## OsJ_20645 (C2 domain-containing protein), Oryza sativa

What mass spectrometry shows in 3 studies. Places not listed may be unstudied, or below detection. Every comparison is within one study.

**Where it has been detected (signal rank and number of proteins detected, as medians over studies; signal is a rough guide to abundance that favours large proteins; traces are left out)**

- cultured cells — rank 780 of 1900 (1 study)
- leaf — rank 1800 of 7700 (2 studies, 1200 to 2400)
- seed — rank 2700 of 6000 (1 study)

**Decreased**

- leaves of two-week-old hydroponically grown rice plants | 150 mM NaCl (12 h) vs untreated | 1.6× (n=3)

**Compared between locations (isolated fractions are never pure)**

- Oryza sativa | seed vs leaf | 2.9× lower (n=3)